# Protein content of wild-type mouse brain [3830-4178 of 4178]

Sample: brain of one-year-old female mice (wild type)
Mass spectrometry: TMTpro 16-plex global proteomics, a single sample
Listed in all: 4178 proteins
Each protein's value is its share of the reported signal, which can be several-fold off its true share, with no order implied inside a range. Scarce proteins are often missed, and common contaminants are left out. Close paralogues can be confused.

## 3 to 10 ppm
Aamdc (Mth938 domain-containing protein)
Abca3 (Phospholipid-transporting ATPase ABCA3)
Abca7 (ATP-binding cassette sub-family A member 7)
Abcd2 (ATP-binding cassette sub-family D member 2)
Abhd5 (1-acylglycerol-3-phosphate O-acyltransferase ABHD5)
Ada (Adenosine deaminase)
Adcy9 (Adenylate cyclase type 9)
Adgrl3 (Adhesion G protein-coupled receptor L3)
Adi1 (Acireductone dioxygenase)
Agap2 (Arf-GAP with GTPase, ANK repeat and PH domain-containing protein 2)
Agpat2 (1-acyl-sn-glycerol-3-phosphate acyltransferase beta)
Aldh16a1 (Aldehyde dehydrogenase family 16 member A1)
Aldh3a1 (Aldehyde dehydrogenase, dimeric NADP-preferring)
Anapc1 (Anaphase-promoting complex subunit 1)
Anapc13 (Anaphase-promoting complex subunit 13)
Anapc4 (Anaphase-promoting complex subunit 4)
Angel2 (Protein angel homolog 2)
Ankrd44 (Serine/threonine-protein phosphatase 6 regulatory ankyrin repeat subunit B)
Anxa8 (Annexin A8)
Apaf1 (Apoptotic protease-activating factor 1)
Appl2 (DCC-interacting protein 13-beta)
Arhgef12 (Rho guanine nucleotide exchange factor 12)
Arpp19 (cAMP-regulated phosphoprotein 19)
Ascc2 (Activating signal cointegrator 1 complex subunit 2)
Aspscr1 (Tether containing UBX domain for GLUT4)
B4galnt1 (Beta-1,4 N-acetylgalactosaminyltransferase 1)
Babam2 (BRISC and BRCA1-A complex member 2)
Bbox1 (Gamma-butyrobetaine dioxygenase)
Bckdk (Branched-chain alpha-ketoacid dehydrogenase kinase)
Bola3 (BolA-like protein 3)
Calml4 (Calmodulin-like protein 4)
Camkk2 (Calcium/calmodulin-dependent protein kinase kinase 2)
Card19 (Caspase recruitment domain-containing protein 19)
Carmil1 (F-actin-uncapping protein LRRC16A)
Ccdc124 (Coiled-coil domain-containing protein 124)
Cd79a (B-cell antigen receptor complex-associated protein alpha chain)
Cdk18 (Cyclin-dependent kinase 18)
Cdk2 (Cyclin-dependent kinase 2)
Chm (Rab proteins geranylgeranyltransferase component A 1)
Clca3a1 (Calcium-activated chloride channel regulator 3A-1)
Clcn6 (H(+)/Cl(-) exchange transporter 6)
Cldn3 (Claudin-3)
Clptm1 (Putative lipid scramblase CLPTM1)
Cma1 (Chymase)
Cmc1 (COX assembly mitochondrial protein homolog)
Cog1 (Conserved oligomeric Golgi complex subunit 1)
Cog6 (Conserved oligomeric Golgi complex subunit 6)
Cog7 (Conserved oligomeric Golgi complex subunit 7)
Col11a1 (Collagen alpha-1(XI) chain)
Commd6 (COMM domain-containing protein 6)
Ctbs (Di-N-acetylchitobiase)
Cuta (Protein CutA)
Cwf19l1 (CWF19-like protein 1)
Cyp4a10 (Cytochrome P450 4A10)
D17h6s53e (Uncharacterized protein C6orf47 homolog)
Dgkg (Diacylglycerol kinase gamma)
Dgkz (Diacylglycerol kinase zeta)
Dip2a (Disco-interacting protein 2 homolog A)
Dis3 (Exosome complex exonuclease RRP44)
Dmac2l (ATP synthase subunit s, mitochondrial)
Dock4 (Dedicator of cytokinesis protein 4)
Dock8 (Dedicator of cytokinesis protein 8)
Dpt (Dermatopontin)
Dr1 (Protein Dr1)
Ecd (Protein ecdysoneless homolog)
Eef2k (Eukaryotic elongation factor 2 kinase)
Efhd1 (EF-hand domain-containing protein D1)
Eif2d (Eukaryotic translation initiation factor 2D)
Eng (Endoglin)
Entpd2 (Ectonucleoside triphosphate diphosphohydrolase 2)
Epn3 (Epsin-3)
Erlec1 (Endoplasmic reticulum lectin 1)
Ero1b (ERO1-like protein beta)
Evpl (Envoplakin)
Exoc6 (Exocyst complex component 6)
Exosc3 (Exosome complex component RRP40)
Exosc8 (Exosome complex component RRP43)
F10 (Coagulation factor X)
Fads3 (Fatty acid desaturase 3)
Fam120c (Constitutive coactivator of PPAR-gamma-like protein 2)
Fastkd2 (FAST kinase domain-containing protein 2, mitochondrial)
Fcgr2 (Low affinity immunoglobulin gamma Fc region receptor II)
Fkbp11 (Peptidyl-prolyl cis-trans isomerase FKBP11)
Fkbp9 (Peptidyl-prolyl cis-trans isomerase FKBP9)
Fndc3a (Fibronectin type-III domain-containing protein 3A)
Frg1 (Protein FRG1)
Ftsj3 (pre-rRNA 2'-O-ribose RNA methyltransferase FTSJ3)
Gab1 (GRB2-associated-binding protein 1)
Gatad2b (Transcriptional repressor p66-beta)
Gck (Hexokinase-4)
Gdpgp1 (GDP-D-glucose phosphorylase 1)
Gga2 (ADP-ribosylation factor-binding protein GGA2)
Ghdc (GH3 domain-containing protein)
Git2 (ARF GTPase-activating protein GIT2)
Glrx2 (Glutaredoxin-2, mitochondrial)
Gnpnat1 (Glucosamine 6-phosphate N-acetyltransferase)
Golm1 (Golgi membrane protein 1)
Gosr1 (Golgi SNAP receptor complex member 1)
Grin2b (Glutamate receptor ionotropic, NMDA 2B)
Grsf1 (G-rich sequence factor 1)
H2-Eb1 (H-2 class II histocompatibility antigen, I-A beta chain)
Hecw2 (E3 ubiquitin-protein ligase HECW2)
Hp1bp3 (Heterochromatin protein 1-binding protein 3)
Hsd3b3 (3 beta-hydroxysteroid dehydrogenase/Delta 5-->4-isomerase type 3)
Hspb7 (Heat shock protein beta-7)
Hspbp1 (Hsp70-binding protein 1)
Ikbkb (Inhibitor of nuclear factor kappa-B kinase subunit beta)
Ints10 (Integrator complex subunit 10)
Isg15 (Ubiquitin-like protein ISG15)
Itga2 (Integrin alpha-2)
Itgb4 (Integrin beta-4)
Itih5 (Inter-alpha-trypsin inhibitor heavy chain H5)
Jagn1 (Protein jagunal homolog 1)
Kank3 (KN motif and ankyrin repeat domain-containing protein 3)
Kdm3b (Lysine-specific demethylase 3B)
Khnyn (Protein KHNYN)
L3hypdh (Trans-L-3-hydroxyproline dehydratase)
Larp4b (La-related protein 4B)
Las1l (Ribosomal biogenesis protein LAS1L)
Lbh (Protein LBH)
Lgals7 (Galectin-7)
Lig1 (DNA ligase 1)
Llgl2 (LLGL scribble cell polarity complex component 2)
Lmf1 (Lipase maturation factor 1)
Lpgat1 (Acyl-CoA:lysophosphatidylglycerol acyltransferase 1)
Lrch1 (Leucine-rich repeat and calponin homology domain-containing protein 1)
Lrrk2 (Leucine-rich repeat serine/threonine-protein kinase 2)
Magi1 (Membrane-associated guanylate kinase, WW and PDZ domain-containing protein 1)
Man2b2 (Epididymis-specific alpha-mannosidase)
Map3k5 (Mitogen-activated protein kinase kinase kinase 5)
Mcee (Methylmalonyl-CoA epimerase, mitochondrial)
Mcpt4 (Mast cell protease 4)
Med24 (Mediator of RNA polymerase II transcription subunit 24)
Metap1 (Methionine aminopeptidase 1)
Micu1 (Calcium uptake protein 1, mitochondrial)
Mpv17 (Mitochondrial inner membrane protein Mpv17)
Mrpl27 (Large ribosomal subunit protein bL27m)
Mrps10 (Small ribosomal subunit protein uS10m)
Mrps15 (Small ribosomal subunit protein uS15m)
Mrps2 (Small ribosomal subunit protein uS2m)
Mtm1 (Myotubularin)
Myo1g (Unconventional myosin-Ig)
Myo5b (Unconventional myosin-Vb)
Myzap (Myocardial zonula adherens protein)
Naa10 (N-alpha-acetyltransferase 10)
Ncf2 (Neutrophil cytosol factor 2)
Nek7 (Serine/threonine-protein kinase Nek7)
Nek9 (Serine/threonine-protein kinase Nek9)
Nfkb2 (Nuclear factor NF-kappa-B p100 subunit)
Nt5c3b (7-methylguanosine phosphate-specific 5'-nucleotidase)
Nup188 (Nucleoporin NUP188)
Nup93 (Nuclear pore complex protein Nup93)
Oas1a (2'-5'-oligoadenylate synthase 1A)
Ocln (Occludin)
Orm1 (Alpha-1-acid glycoprotein 1)
Pak1ip1 (p21-activated protein kinase-interacting protein 1)
Pals1 (Protein PALS1)
Pam16 (Mitochondrial import inner membrane translocase subunit TIM16)
Parp4 (Protein mono-ADP-ribosyltransferase PARP4)
Pars2 (Probable proline--tRNA ligase, mitochondrial)
Patj (InaD-like protein)
Pcnt (Pericentrin)
Pdgfrb (Platelet-derived growth factor receptor beta)
Phf5a (PHD finger-like domain-containing protein 5A)
Plcg2 (1-phosphatidylinositol 4,5-bisphosphate phosphodiesterase gamma-2)
Plekha6 (Pleckstrin homology domain-containing family A member 6)
Plekha7 (Pleckstrin homology domain-containing family A member 7)
Plgrkt (Plasminogen receptor (KT))
Plod1 (Procollagen-lysine,2-oxoglutarate 5-dioxygenase 1)
Pltp (Phospholipid transfer protein)
Pnpla8 (Calcium-independent phospholipase A2-gamma)
Polr2c (DNA-directed RNA polymerase II subunit RPB3)
Pon2 (Serum paraoxonase/arylesterase 2)
Popdc2 (Popeye domain-containing protein 2)
Ppie (Peptidyl-prolyl cis-trans isomerase E)
Ppm1l (Protein phosphatase 1L)
Ppp1r37 (Protein phosphatase 1 regulatory subunit 37)
Ppp2r1b (Serine/threonine-protein phosphatase 2A 65 kDa regulatory subunit A beta isoform)
Prkcz (Protein kinase C zeta type)
Psmd10 (26S proteasome non-ATPase regulatory subunit 10)
Ptpmt1 (Phosphatidylglycerophosphatase and protein-tyrosine phosphatase 1)
Ptpn12 (Tyrosine-protein phosphatase non-receptor type 12)
Ptprf (Receptor-type tyrosine-protein phosphatase F)
Pycr3 (Pyrroline-5-carboxylate reductase 3)
Pyhin1 (Pyrin and HIN domain-containing protein 1)
Rab11fip2 (Rab11 family-interacting protein 2)
Rab3il1 (Guanine nucleotide exchange factor for Rab-3A)
Rbbp5 (Retinoblastoma-binding protein 5)
Rbm12 (RNA-binding protein 12)
Rbm15 (RNA-binding protein 15)
Rbm27 (RNA-binding protein 27)
Rbm4b (RNA-binding protein 4B)
Rdh11 (Retinol dehydrogenase 11)
Renbp (N-acylglucosamine 2-epimerase)
Rgs10 (Regulator of G-protein signaling 10)
Sbno1 (Protein strawberry notch homolog 1)
Scg3 (Secretogranin-3)
Sdc4 (Syndecan-4)
Sec11c (Signal peptidase complex catalytic subunit SEC11C)
Selenoh (Selenoprotein H)
Sephs1 (Selenide, water dikinase 1)
Serpina3n (Serine protease inhibitor A3N)
Sf3b5 (Splicing factor 3B subunit 5)
Sgcb (Beta-sarcoglycan)
Sgtb (Small glutamine-rich tetratricopeptide repeat-containing protein beta)
Sh2d4a (SH2 domain-containing protein 4A)
Shroom3 (Protein Shroom3)
Sigirr (Single Ig IL-1-related receptor)
Sirt3 (NAD-dependent protein deacetylase sirtuin-3)
Skap2 (Src kinase-associated phosphoprotein 2)
Slc16a10 (Monocarboxylate transporter 10)
Slc22a1 (Solute carrier family 22 member 1)
Slc22a13 (Solute carrier family 22 member 13)
Slc23a2 (Solute carrier family 23 member 2)
Slc2a9 (Solute carrier family 2, facilitated glucose transporter member 9)
Slc43a1 (Large neutral amino acids transporter small subunit 3)
Slco1a6 (Solute carrier organic anion transporter family member 1A6)
Smcr8 (Guanine nucleotide exchange protein SMCR8)
Smg1 (Serine/threonine-protein kinase SMG1)
Smpd2 (Sphingomyelin phosphodiesterase 2)
Snx15 (Sorting nexin-15)
Spast (Spastin)
Specc1l (Cytospin-A)
Sphk2 (Sphingosine kinase 2)
Srgap3 (SLIT-ROBO Rho GTPase-activating protein 3)
Stat6 (Signal transducer and transcription activator 6)
Steap4 (Metalloreductase STEAP4)
Stk25 (Serine/threonine-protein kinase 25)
Strip1 (Striatin-interacting protein 1)
Sypl2 (Synaptophysin-like protein 2)
Tanc1 (Protein TANC1)
Tap1 (Antigen peptide transporter 1)
Tbc1d1 (TBC1 domain family member 1)
Tbcel (Tubulin-specific chaperone cofactor E-like protein)
Tmem176b (Transmembrane protein 176B)
Tmem214 (Transmembrane protein 214)
Tnpo3 (Transportin-3)
Tomm34 (Mitochondrial import receptor subunit TOM34)
Tph2 (Tryptophan 5-hydroxylase 2)
Trabd (TraB domain-containing protein)
Tram1 (Translocating chain-associated membrane protein 1)
Trappc5 (Trafficking protein particle complex subunit 5)
Trim33 (E3 ubiquitin-protein ligase TRIM33)
Trmt10c (tRNA methyltransferase 10 homolog C)
Tspan31 (Tetraspanin-31)
Tubgcp6 (Gamma-tubulin complex component 6)
Txnip (Thioredoxin-interacting protein)
Txnl4a (Thioredoxin-like protein 4A)
Ube2g1 (Ubiquitin-conjugating enzyme E2 G1)
Ubr5 (E3 ubiquitin-protein ligase UBR5)
Unc93b1 (Protein unc-93 homolog B1)
Urad (2-oxo-4-hydroxy-4-carboxy-5-ureidoimidazoline decarboxylase)
Vma22 (Vacuolar ATPase assembly protein VMA22)
Vps41 (Vacuolar protein sorting-associated protein 41 homolog)
Vps52 (Vacuolar protein sorting-associated protein 52 homolog)
Wdr91 (WD repeat-containing protein 91)
Wnk2 (Serine/threonine-protein kinase WNK2)
Xab2 (Pre-mRNA-splicing factor SYF1)
Znf512 (Zinc finger protein 512)
Znf638 (Zinc finger protein 638)

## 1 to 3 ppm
Als2 (Alsin)
Aox1 (Aldehyde oxidase 1)
Apom (Apolipoprotein M)
Arap3 (Arf-GAP with Rho-GAP domain, ANK repeat and PH domain-containing protein 3)
Atat1 (Alpha-tubulin N-acetyltransferase 1)
Atg16l1 (Autophagy-related protein 16-1)
Atp8b1 (Phospholipid-transporting ATPase IC)
B4galt1 (Beta-1,4-galactosyltransferase 1)
Ccdc51 (Mitochondrial potassium channel)
Ccm2 (Cerebral cavernous malformations protein 2 homolog)
Cd209b (CD209 antigen-like protein B)
Cep135 (Centrosomal protein of 135 kDa)
Ciao2a (Cytosolic iron-sulfur assembly component 2A)
Cic (Protein capicua homolog)
Cilp2 (Cartilage intermediate layer protein 2)
Clec3b (Tetranectin)
Ctse (Cathepsin E)
Cwc27 (Spliceosome-associated protein CWC27 homolog)
Cyp20a1 (Cytochrome P450 20A1)
Cyp4v2 (Cytochrome P450 4V2)
Dnlz (DNL-type zinc finger protein)
Dsc2 (Desmocollin-2)
Ece1 (Endothelin-converting enzyme 1)
Ecm1 (Extracellular matrix protein 1)
Eif4ebp2 (Eukaryotic translation initiation factor 4E-binding protein 2)
F5 (Coagulation factor V)
Fam241a (Uncharacterized protein FAM241A)
Fars2 (Phenylalanine--tRNA ligase, mitochondrial)
Fbxo6 (F-box only protein 6)
Fmo4 (Dimethylaniline monooxygenase [N-oxide-forming] 4)
Fsd2 (Fibronectin type III and SPRY domain-containing protein 2)
Gas6 (Growth arrest-specific protein 6)
Gid8 (Glucose-induced degradation protein 8 homolog)
Golph3l (Golgi phosphoprotein 3-like)
Gp5 (Platelet glycoprotein V)
Gpa33 (Cell surface A33 antigen)
Gpam (Glycerol-3-phosphate acyltransferase 1, mitochondrial)
Gpld1 (Phosphatidylinositol-glycan-specific phospholipase D)
Hddc2 (5'-deoxynucleotidase HDDC2)
Hspa14 (Heat shock 70 kDa protein 14)
Iap (Intestinal-type alkaline phosphatase)
Ifi35 (Interferon-induced 35 kDa protein homolog)
Igfals (Insulin-like growth factor-binding protein complex acid labile subunit)
Igfbp7 (Insulin-like growth factor-binding protein 7)
Impa2 (Inositol monophosphatase 2)
Jcad (Junctional cadherin 5-associated protein)
Kcnip4 (Kv channel-interacting protein 4)
Lamtor5 (Ragulator complex protein LAMTOR5)
Lemd2 (LEM domain-containing protein 2)
Man1a1 (Mannosyl-oligosaccharide 1,2-alpha-mannosidase IA)
Mif4gd (MIF4G domain-containing protein)
Mrpl44 (Large ribosomal subunit protein mL44)
Mrps16 (Small ribosomal subunit protein bS16m)
Ms4a1 (B-lymphocyte antigen CD20)
Mtmr6 (Phosphatidylinositol-3,5-bisphosphate 3-phosphatase MTMR6)
Mzb1 (Marginal zone B- and B1-cell-specific protein)
Nfic (Nuclear factor 1 C-type)
Nmi (N-myc-interactor)
Nos1 (Nitric oxide synthase 1)
Nt5dc1 (5'-nucleotidase domain-containing protein 1)
Paox (Peroxisomal N(1)-acetyl-spermine/spermidine oxidase)
Pgs1 (CDP-diacylglycerol--glycerol-3-phosphate 3-phosphatidyltransferase, mitochondrial)
Phykpl (5-phosphohydroxy-L-lysine phospho-lyase)
Plekhf2 (Pleckstrin homology domain-containing family F member 2)
Polr1c (DNA-directed RNA polymerases I and III subunit RPAC1)
Polr2a (DNA-directed RNA polymerase II subunit RPB1)
Polr2b (DNA-directed RNA polymerase II subunit RPB2)
Prcp (Lysosomal Pro-X carboxypeptidase)
Psd4 (PH and SEC7 domain-containing protein 4)
Pxmp2 (Peroxisomal membrane protein 2)
Q9D7E4 (UPF0449 protein C19orf25 homolog)
Ralgapa2 (Ral GTPase-activating protein subunit alpha-2)
Rbks (Ribokinase)
Scd1 (Acyl-CoA desaturase 1)
Seh1l (Nucleoporin SEH1)
Slc25a24 (Mitochondrial adenyl nucleotide antiporter SLC25A24)
Slco1a4 (Solute carrier organic anion transporter family member 1A4)
Sting1 (Stimulator of interferon genes protein)
Sun1 (SUN domain-containing protein 1)
Taf5 (Transcription initiation factor TFIID subunit 5)
Tgtp2 (T-cell-specific guanine nucleotide triphosphate-binding protein 2)
Tmem38b (Trimeric intracellular cation channel type B)
Trim56 (E3 ubiquitin-protein ligase TRIM56)
Txnrd3 (Thioredoxin reductase 3)
Use1 (Vesicle transport protein USE1)
Usp48 (Ubiquitin carboxyl-terminal hydrolase 48)
Xirp1 (Xin actin-binding repeat-containing protein 1)

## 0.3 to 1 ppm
A1bg (Alpha-1B-glycoprotein)
Copz2 (Coatomer subunit zeta-2)